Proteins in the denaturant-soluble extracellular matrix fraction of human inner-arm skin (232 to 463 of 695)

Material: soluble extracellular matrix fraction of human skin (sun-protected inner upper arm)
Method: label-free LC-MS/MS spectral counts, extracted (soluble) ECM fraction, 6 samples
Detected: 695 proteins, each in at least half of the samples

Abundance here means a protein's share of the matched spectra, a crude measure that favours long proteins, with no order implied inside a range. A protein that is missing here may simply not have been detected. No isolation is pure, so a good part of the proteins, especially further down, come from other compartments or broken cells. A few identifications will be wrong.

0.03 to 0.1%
gene	accession
AGRN	O00468
ALDH3A2	P51648
ATP2A2	P16615
ATP5F1A	P25705
AZGP1	P25311
BCAP31	P51572
C4BPA	P04003
CANX	P27824
CCN5	O76076
CD109	Q6YHK3
CD44	P16070
CD55	P08174
CD81	P60033
CDH1	P12830
CFH	P08603
CKAP4	Q07065
CLDN1	O95832
COL28A1	Q2UY09
COL5A1	P20908
COX4I1	P13073
COX5A	P20674
CYB5R1	Q9UHQ9
CYB5R3	P00387
DDX3X	O00571
DMKN	Q6E0U4
EEF2	P13639
ELN	P15502
EMILIN2	Q9BXX0
ENO1	P06733
FASN	P49327
FBLN1	P23142
FLNC	Q14315
H2AC18	Q6FI13
H2BC11	P06899
HNRNPA2B1	P22626
HPX	P02790
HSP90AA1	P07900
HTRA1	Q92743
KRT6B	P04259
LAMB1	P07942
LORICRIN	P23490
LOX	P28300
LYZ	P61626
MATN2	O00339
MPZ	P25189
MT-CO2	P00403
MTCH2	Q9Y6C9
MVP	Q14764
NDUFA9	Q16795
NDUFV1	P49821
NONO	Q15233
NRM	Q8IXM6
OLFML3	Q9NRN5
PDCD6IP	Q8WUM4
PERP	Q96FX8
PFN1	P07737
PHB1	P35232
PLA2G2A	P14555
PLG	P00747
PRDX1	Q06830
RBMX	P38159
RPL10	P27635
RPL13	P26373
RPL13A	P40429
RPL18	Q07020
RPL21	P46778
RPL24	P83731
RPL28	P46779
RPL7	P18124
RPS16	P62249
RPS27	P42677
RPS27A	P62979
RPS8	P62241
RTN4	Q9NQC3
SEPTIN7	Q16181
SFN	P31947
SLC25A12	O75746
STOM	P27105
SYNCRIP	O60506
SYNM	O15061
TIMP3	P35625
TNC	P24821
TNKS1BP1	Q9C0C2
TPI1	P60174
TUBA4A	P68366
TUBB4B	P68371
VDAC3	Q9Y277
YWHAE	P62258
YWHAZ	P63104

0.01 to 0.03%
gene name	accession
ACTN1	P12814
ALDOA	P04075
ANGPTL2	Q9UKU9
ANXA5	P08758
AOC3	Q16853
AP1B1	Q10567
APOE	P02649
ARG1	P05089
ATP1B3	P54709
C9	P02748
CALML5	Q9NZT1
CAV2	P51636
CD59	P13987
CD9	P21926
CFL1	P23528
COL4A1	P02462
COL5A3	P25940
COX5B	P10606
COX6B1	P14854
COX7A2	P14406
CST6	Q15828
CTSD	P07339
CXCL12	P48061
CYFIP1	Q7L576
DDX17	Q92841
DEFA3	P59666
DNM2	P50570
EBP	Q15125
ECM1	Q16610
EHD2	Q9NZN4
EIF3A	Q14152
EIF3C	Q99613
ESYT1	Q9BSJ8
EWSR1	Q01844
FUS	P35637
GPNMB	Q14956
GRN	P28799
H1-4	P10412
HLA-A	P04439
HLA-B	P01889
HNRNPA3	P51991
HNRNPC	P07910
HNRNPF	P52597
HNRNPH3	P31942
HNRNPR	O43390
HP	P00738
HSP90AB1	P08238
HSPA2	P54652
HSPA9	P38646
IGHG2	P01859
IGHG3	P01860
IGLC2	P0DOY2
ITGB1	P05556
ITIH1	P19827
ITIH2	P19823
ITIH5	Q86UX2
KHSRP	Q92945
KPLCE	Q5T750
KRT31	Q15323
KRT34	O76011
KRT73	Q86Y46
KRT75	O95678
KRT86	O43790
LAMP1	P11279
LAMP2	P13473
LEMD2	Q8NC56
LY6D	Q14210
LYPD3	O95274
MACROH2A1	O75367
MATR3	P43243
MDH2	P40926
MFAP2	P55001
MGST3	O14880
MSN	P26038
MYADM	Q96S97
MYL9	P24844
NDUFA8	P51970
NDUFB10	O96000
NDUFS2	O75306
NDUFS3	O75489
NDUFV2	P19404
NME1	P15531
ORM1	P02763
P0DOX8	P0DOX8
PGK1	P00558
PHGDH	O43175
PLP2	Q04941
PPP1R13L	Q8WUF5
PRDX2	P32119
PRXL2A	Q9BRX8
PSAPL1	Q6NUJ1
PSMA5	P28066
PSMA7	O14818
RBM14	Q96PK6
RPL14	P50914
RPL19	P84098
RPL23	P62829
RPL27	P61353
RPL27A	P46776
RPL30	P62888
RPL35A	P18077
RPL36	Q9Y3U8
RPL37A	P61513
RPS13	P62277
RPS18	P62269
RPS5	P46782
RPS6	P62753
S100A14	Q9HCY8
S100A16	Q96FQ6
S100A9	P06702
SDHA	P31040
SEC11A	P67812
SERBP1	Q8NC51
SLC25A1	P53007
SLC25A24	Q6NUK1
SLC25A4	P12235
SLC25A6	P12236
SLC2A1	P11166
SNRPB	P14678
SNRPD3	P62318
SNRPGP15	A8MWD9
SORBS1	Q9BX66
SRI	P30626
SRPX	P78539
SRSF2	Q01130
SRSF3	P84103
SSR4	P51571
STOML2	Q9UJZ1
STT3A	P46977
SURF4	O15260
SYNE2	Q8WXH0
TGM1	P22735
TMED10	P49755
TMED7	Q9Y3B3
TSPO	P30536
TUBA1A	Q71U36
TUBB2A	Q13885
U2AF2	P26368
UQCRB	P14927
UQCRFS1	P47985
UQCRH	P07919
VWA1	Q6PCB0
XPO1	O14980